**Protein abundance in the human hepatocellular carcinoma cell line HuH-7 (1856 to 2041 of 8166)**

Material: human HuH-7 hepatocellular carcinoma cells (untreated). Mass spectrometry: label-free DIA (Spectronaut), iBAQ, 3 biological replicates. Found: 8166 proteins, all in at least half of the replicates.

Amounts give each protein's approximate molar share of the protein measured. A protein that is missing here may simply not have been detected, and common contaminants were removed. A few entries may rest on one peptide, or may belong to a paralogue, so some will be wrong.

| Rank | Symbol | Accession | Name | Share (ppm) |
| --- | --- | --- | --- | --- |
| 1856 | DRG2 | P55039 | Developmentally-regulated GTP-binding protein 2 | 42 |
| 1857 | UQCC2 | Q9BRT2 | Ubiquinol-cytochrome c reductase complex assembly factor 2 | 42 |
| 1858 | ZNF706 | Q9Y5V0 | Zinc finger protein 706 | 42 |
| 1859 | NELFA | Q9H3P2 | Negative elongation factor A | 42 |
| 1860 | CLUH | O75153 | Clustered mitochondria protein homolog | 42 |
| 1861 | PRPF4 | O43172 | U4/U6 small nuclear ribonucleoprotein Prp4 | 42 |
| 1862 | NENF | Q9UMX5 | Neudesin | 42 |
| 1863 | PPCS | Q9HAB8 | Phosphopantothenate--cysteine ligase | 42 |
| 1864 | NUP54 | Q7Z3B4 | Nucleoporin p54 | 42 |
| 1865 | NDUFC2 | O95298 | NADH dehydrogenase [ubiquinone] 1 subunit C2 | 42 |
| 1866 | REXO2 | Q9Y3B8 | Oligoribonuclease, mitochondrial | 42 |
| 1867 | TUBB2B | Q9BVA1 | Tubulin beta-2B chain | 42 |
| 1868 | SNX1 | Q13596 | Sorting nexin-1 | 41 |
| 1869 | CAST | P20810 | Calpastatin | 41 |
| 1870 | POLR2B | P30876 | DNA-directed RNA polymerase II subunit RPB2 | 41 |
| 1871 | MRPS21 | P82921 | Small ribosomal subunit protein bS21m | 41 |
| 1872 | NTMT1 | Q9BV86 | N-terminal Xaa-Pro-Lys N-methyltransferase 1 | 41 |
| 1873 | SLC25A10 | Q9UBX3 | Mitochondrial dicarboxylate carrier | 41 |
| 1874 | TUBA1C | Q9BQE3 | Tubulin alpha-1C chain | 41 |
| 1875 | RALA | P11233 | Ras-related protein Ral-A | 41 |
| 1876 | CSNK2A2 | P19784 | Casein kinase II subunit alpha' | 41 |
| 1877 | NUDCD2 | Q8WVJ2 | NudC domain-containing protein 2 | 41 |
| 1878 | ROMO1 | P60602 | Reactive oxygen species modulator 1 | 41 |
| 1879 | GPC3 | P51654 | Glypican-3 | 41 |
| 1880 | POLR2L | P62875 | DNA-directed RNA polymerases I, II, and III subunit RPABC5 | 41 |
| 1881 | PNPO | Q9NVS9 | Pyridoxine-5'-phosphate oxidase | 41 |
| 1882 | SNRPF | P62306 | Small nuclear ribonucleoprotein F | 41 |
| 1883 | GAA | P10253 | Lysosomal alpha-glucosidase | 41 |
| 1884 | TOM1 | O60784 | Target of Myb1 membrane trafficking protein | 41 |
| 1885 | CTSZ | Q9UBR2 | Cathepsin Z | 41 |
| 1886 | ATP6V0D1 | P61421 | V-type proton ATPase subunit d 1 | 41 |
| 1887 | GPD1L | Q8N335 | Glycerol-3-phosphate dehydrogenase 1-like protein | 41 |
| 1888 | DCPS | Q96C86 | m7GpppX diphosphatase | 41 |
| 1889 | GSDMD | P57764 | Gasdermin-D | 41 |
| 1890 | TSFM | P43897 | Elongation factor Ts, mitochondrial | 41 |
| 1891 | TK1 | P04183 | Thymidine kinase, cytosolic | 41 |
| 1892 | COPS5 | Q92905 | COP9 signalosome complex subunit 5 | 41 |
| 1893 | NRAS | P01111 | GTPase NRas | 41 |
| 1894 | PAPSS2 | O95340 | Bifunctional 3'-phosphoadenosine 5'-phosphosulfate synthase 2 | 41 |
| 1895 | EMC2 | Q15006 | ER membrane protein complex subunit 2 | 41 |
| 1896 | PBXIP1 | Q96AQ6 | Pre-B-cell leukemia transcription factor-interacting protein 1 | 41 |
| 1897 | RBM17 | Q96I25 | Splicing factor 45 | 41 |
| 1898 | ELP3 | Q9H9T3 | Elongator complex protein 3 | 41 |
| 1899 | LAMTOR1 | Q6IAA8 | Ragulator complex protein LAMTOR1 | 40 |
| 1900 | UBE2Z | Q9H832 | Ubiquitin-conjugating enzyme E2 Z | 40 |
| 1901 | CHKA | P35790 | Choline kinase alpha | 40 |
| 1902 | RIC8A | Q9NPQ8 | Chaperone Ric-8A | 40 |
| 1903 | POLR2F | P61218 | DNA-directed RNA polymerases I, II, and III subunit RPABC2 | 40 |
| 1904 | MGST1 | P10620 | Microsomal glutathione S-transferase 1 | 40 |
| 1905 | DYNLL2 | Q96FJ2 | Dynein light chain 2, cytoplasmic | 40 |
| 1906 | PDZK1 | Q5T2W1 | Na(+)/H(+) exchange regulatory cofactor NHE-RF3 | 40 |
| 1907 | DERL1 | Q9BUN8 | Derlin-1 | 40 |
| 1908 | PNO1 | Q9NRX1 | RNA-binding protein PNO1 | 40 |
| 1909 | ARFIP1 | P53367 | Arfaptin-1 | 40 |
| 1910 | CLPTM1 | O96005 | Putative lipid scramblase CLPTM1 | 40 |
| 1911 | DYNLRB1 | Q9NP97 | Dynein light chain roadblock-type 1 | 40 |
| 1912 | LMCD1 | Q9NZU5 | LIM and cysteine-rich domains protein 1 | 40 |
| 1913 | SUCLA2 | Q9P2R7 | Succinate--CoA ligase [ADP-forming] subunit beta, mitochondrial | 40 |
| 1914 | HGS | O14964 | Hepatocyte growth factor-regulated tyrosine kinase substrate | 40 |
| 1915 | GCDH | Q92947 | Glutaryl-CoA dehydrogenase, mitochondrial | 40 |
| 1916 | SON | P18583 | Protein SON | 40 |
| 1917 | GRSF1 | Q12849 | G-rich sequence factor 1 | 40 |
| 1918 | HARS2 | P49590 | Histidine--tRNA ligase, mitochondrial | 40 |
| 1919 | WASHC3 | Q9Y3C0 | WASH complex subunit 3 | 40 |
| 1920 | TOMM20 | Q15388 | Mitochondrial import receptor subunit TOM20 homolog | 40 |
| 1921 | RFC5 | P40937 | Replication factor C subunit 5 | 40 |
| 1922 | MRPS17 | Q9Y2R5 | Small ribosomal subunit protein uS17m | 40 |
| 1923 | MRPL4 | Q9BYD3 | Large ribosomal subunit protein uL4m | 40 |
| 1924 | PRPH | P41219 | Peripherin | 40 |
| 1925 | NIP7 | Q9Y221 | 60S ribosome subunit biogenesis protein NIP7 homolog | 40 |
| 1926 | LAMB1 | P07942 | Laminin subunit beta-1 | 39 |
| 1927 | BLVRB | P30043 | Flavin reductase (NADPH) | 39 |
| 1928 | PPP5C | P53041 | Serine/threonine-protein phosphatase 5 | 39 |
| 1929 | PIP4K2C | Q8TBX8 | Phosphatidylinositol 5-phosphate 4-kinase type-2 gamma | 39 |
| 1930 | PTGES2 | Q9H7Z7 | Prostaglandin E synthase 2 | 39 |
| 1931 | BCL2L13 | Q9BXK5 | Bcl-2-like protein 13 | 39 |
| 1932 | NAE1 | Q13564 | NEDD8-activating enzyme E1 regulatory subunit | 39 |
| 1933 | LUC7L3 | O95232 | Luc7-like protein 3 | 39 |
| 1934 | RBP1 | P09455 | Retinol-binding protein 1 | 39 |
| 1935 | AP1G1 | O43747 | AP-1 complex subunit gamma-1 | 39 |
| 1936 | VPS25 | Q9BRG1 | Vacuolar protein-sorting-associated protein 25 | 39 |
| 1937 | EIF2B4 | Q9UI10 | Translation initiation factor eIF2B subunit delta | 39 |
| 1938 | NDUFB3 | O43676 | NADH dehydrogenase [ubiquinone] 1 beta subcomplex subunit 3 | 39 |
| 1939 | SQLE | Q14534 | Squalene monooxygenase | 39 |
| 1940 | SEC62 | Q99442 | Translocation protein SEC62 | 39 |
| 1941 | GATAD2A | Q86YP4 | Transcriptional repressor p66-alpha | 39 |
| 1942 | NDUFB6 | O95139 | NADH dehydrogenase [ubiquinone] 1 beta subcomplex subunit 6 | 39 |
| 1943 | PPT1 | P50897 | Palmitoyl-protein thioesterase 1 | 39 |
| 1944 | SEC16A | O15027 | Protein transport protein Sec16A | 39 |
| 1945 | GTF2F1 | P35269 | General transcription factor IIF subunit 1 | 39 |
| 1946 | RBM25 | P49756 | RNA-binding protein 25 | 39 |
| 1947 | SMTN | P53814 | Smoothelin | 39 |
| 1948 | HTATIP2 | Q9BUP3 | Protein HTATIP2 | 39 |
| 1949 | NUP62 | P37198 | Nuclear pore glycoprotein p62 | 39 |
| 1950 | RAB4A | P20338 | Ras-related protein Rab-4A | 39 |
| 1951 | CKAP5 | Q14008 | Cytoskeleton-associated protein 5 | 39 |
| 1952 | SUPT6H | Q7KZ85 | Transcription elongation factor SPT6 | 39 |
| 1953 | HNRNPH2 | P55795 | Heterogeneous nuclear ribonucleoprotein H2 | 39 |
| 1954 | EXOSC1 | Q9Y3B2 | Exosome complex component CSL4 | 39 |
| 1955 | RPE | Q96AT9 | Ribulose-phosphate 3-epimerase | 39 |
| 1956 | SNF8 | Q96H20 | Vacuolar-sorting protein SNF8 | 39 |
| 1957 | ERAP1 | Q9NZ08 | Endoplasmic reticulum aminopeptidase 1 | 39 |
| 1958 | WDR5 | P61964 | WD repeat-containing protein 5 | 38 |
| 1959 | MRPL40 | Q9NQ50 | Large ribosomal subunit protein mL40 | 38 |
| 1960 | TRIP6 | Q15654 | Thyroid receptor-interacting protein 6 | 38 |
| 1961 | HYPK | Q9NX55 | Huntingtin-interacting protein K | 38 |
| 1962 | VPS4A | Q9UN37 | Vacuolar protein sorting-associated protein 4A | 38 |
| 1963 | HEXA | P06865 | Beta-hexosaminidase subunit alpha | 38 |
| 1964 | CYB5R1 | Q9UHQ9 | NADH-cytochrome b5 reductase 1 | 38 |
| 1965 | RNMT | O43148 | mRNA cap guanine-N(7) methyltransferase | 38 |
| 1966 | COPS3 | Q9UNS2 | COP9 signalosome complex subunit 3 | 38 |
| 1967 | GATD1 | Q8NB37 | Glutamine amidotransferase-like class 1 domain-containing protein 1 | 38 |
| 1968 | UFL1 | O94874 | E3 UFM1-protein ligase 1 | 38 |
| 1969 | CXADR | P78310 | Coxsackievirus and adenovirus receptor | 38 |
| 1970 | VAMP2 | P63027 | Vesicle-associated membrane protein 2 | 38 |
| 1971 | PALS2 | Q9NZW5 | Protein PALS2 | 38 |
| 1972 | ETHE1 | O95571 | Persulfide dioxygenase ETHE1, mitochondrial | 38 |
| 1973 | HMGN4 | O00479 | High mobility group nucleosome-binding domain-containing protein 4 | 38 |
| 1974 | GET4 | Q7L5D6 | Golgi to ER traffic protein 4 homolog | 38 |
| 1975 | MCU | Q8NE86 | Calcium uniporter protein, mitochondrial | 38 |
| 1976 | THYN1 | Q9P016 | Thymocyte nuclear protein 1 | 38 |
| 1977 | YAP1 | P46937 | Transcriptional coactivator YAP1 | 38 |
| 1978 | GLRX | P35754 | Glutaredoxin-1 | 38 |
| 1979 | POLE3 | Q9NRF9 | DNA polymerase epsilon subunit 3 | 38 |
| 1980 | CSNK1A1 | P48729 | Casein kinase I isoform alpha | 38 |
| 1981 | NT5DC1 | Q5TFE4 | 5'-nucleotidase domain-containing protein 1 | 38 |
| 1982 | HS2ST1 | Q7LGA3 | Heparan sulfate 2-O-sulfotransferase 1 | 38 |
| 1983 | TPP1 | O14773 | Tripeptidyl-peptidase 1 | 38 |
| 1984 | PRPF3 | O43395 | U4/U6 small nuclear ribonucleoprotein Prp3 | 38 |
| 1985 | UBXN4 | Q92575 | UBX domain-containing protein 4 | 38 |
| 1986 | CCAR1 | Q8IX12 | Cell division cycle and apoptosis regulator protein 1 | 38 |
| 1987 | ZNF428 | Q96B54 | Zinc finger protein 428 | 38 |
| 1988 | APOO | Q9BUR5 | MICOS complex subunit MIC26 | 38 |
| 1989 | SH3KBP1 | Q96B97 | SH3 domain-containing kinase-binding protein 1 | 38 |
| 1990 | HDHD5 | Q9BXW7 | Haloacid dehalogenase-like hydrolase domain-containing 5 | 38 |
| 1991 | FLOT1 | O75955 | Flotillin-1 | 38 |
| 1992 | VAV2 | P52735 | Guanine nucleotide exchange factor VAV2 | 38 |
| 1993 | FN3KRP | Q9HA64 | Ketosamine-3-kinase | 38 |
| 1994 | NUCB2 | P80303 | Nucleobindin-2 | 38 |
| 1995 | EXOSC2 | Q13868 | Exosome complex component RRP4 | 38 |
| 1996 | PES1 | O00541 | Pescadillo homolog | 38 |
| 1997 | MRPL38 | Q96DV4 | Large ribosomal subunit protein mL38 | 38 |
| 1998 | ZC3HAV1 | Q7Z2W4 | Zinc finger CCCH-type antiviral protein 1 | 37 |
| 1999 | PAK4 | O96013 | Serine/threonine-protein kinase PAK 4 | 37 |
| 2000 | PUS7 | Q96PZ0 | Pseudouridylate synthase 7 homolog | 37 |
| 2001 | SDF4 | Q9BRK5 | 45 kDa calcium-binding protein | 37 |
| 2002 | NUCKS1 | Q9H1E3 | Nuclear ubiquitous casein and cyclin-dependent kinase substrate 1 | 37 |
| 2003 | RAVER1 | Q8IY67 | Ribonucleoprotein PTB-binding 1 | 37 |
| 2004 | MRPS18A | Q9NVS2 | Large ribosomal subunit protein mL66 | 37 |
| 2005 | LAD1 | O00515 | Ladinin-1 | 37 |
| 2006 | WFS1 | O76024 | Wolframin | 37 |
| 2007 | USP39 | Q53GS9 | Ubiquitin carboxyl-terminal hydrolase 39 | 37 |
| 2008 | MRPL46 | Q9H2W6 | Large ribosomal subunit protein mL46 | 37 |
| 2009 | ACSS2 | Q9NR19 | Acetyl-coenzyme A synthetase, cytoplasmic | 37 |
| 2010 | AP3B1 | O00203 | AP-3 complex subunit beta-1 | 37 |
| 2011 | STX12 | Q86Y82 | Syntaxin-12 | 37 |
| 2012 | DMTN | Q08495 | Dematin | 37 |
| 2013 | PDHX | O00330 | Pyruvate dehydrogenase protein X component, mitochondrial | 37 |
| 2014 | SAR1B | Q9Y6B6 | Small COPII coat GTPase SAR1B | 37 |
| 2015 | CTNNB1 | P35222 | Catenin beta-1 | 37 |
| 2016 | EIF2B1 | Q14232 | Translation initiation factor eIF2B subunit alpha | 37 |
| 2017 | GLG1 | Q92896 | Golgi apparatus protein 1 | 37 |
| 2018 | IGBP1 | P78318 | Immunoglobulin-binding protein 1 | 37 |
| 2019 | NDUFB9 | Q9Y6M9 | NADH dehydrogenase [ubiquinone] 1 beta subcomplex subunit 9 | 37 |
| 2020 | CCDC12 | Q8WUD4 | Coiled-coil domain-containing protein 12 | 37 |
| 2021 | ATP6V1C1 | P21283 | V-type proton ATPase subunit C 1 | 37 |
| 2022 | WDR18 | Q9BV38 | WD repeat-containing protein 18 | 37 |
| 2023 | RTCA | O00442 | RNA 3'-terminal phosphate cyclase | 37 |
| 2024 | NDUFAF3 | Q9BU61 | NADH dehydrogenase [ubiquinone] 1 alpha subcomplex assembly factor 3 | 37 |
| 2025 | BRPF3 | Q9ULD4 | Bromodomain and PHD finger-containing protein 3 | 37 |
| 2026 | MORF4L1 | Q9UBU8 | Mortality factor 4-like protein 1 | 37 |
| 2027 | AHNAK2 | Q8IVF2 | Protein AHNAK2 | 37 |
| 2028 | DHX30 | Q7L2E3 | ATP-dependent RNA helicase DHX30 | 37 |
| 2029 | MRPS18B | Q9Y676 | Small ribosomal subunit protein mS40 | 37 |
| 2030 | PACSIN3 | Q9UKS6 | Protein kinase C and casein kinase substrate in neurons protein 3 | 36 |
| 2031 | PICALM | Q13492 | Phosphatidylinositol-binding clathrin assembly protein | 36 |
| 2032 | H1-10 | Q92522 | Histone H1.10 | 36 |
| 2033 | CIAO2B | Q9Y3D0 | Cytosolic iron-sulfur assembly component 2B | 36 |
| 2034 | MRPS27 | Q92552 | Small ribosomal subunit protein mS27 | 36 |
| 2035 | SMARCB1 | Q12824 | SWI/SNF-related matrix-associated actin-dependent regulator of chromatin subfamily B member 1 | 36 |
| 2036 | NXF1 | Q9UBU9 | Nuclear RNA export factor 1 | 36 |
| 2037 | ZNRD2 | O60232 | Protein ZNRD2 | 36 |
| 2038 | USP9X | Q93008 | Ubiquitin carboxyl-terminal hydrolase 9X | 36 |
| 2039 | YES1 | P07947 | Tyrosine-protein kinase Yes | 36 |
| 2040 | TRIP10 | Q15642 | Cdc42-interacting protein 4 | 36 |
| 2041 | MRPL18 | Q9H0U6 | Large ribosomal subunit protein uL18m | 36 |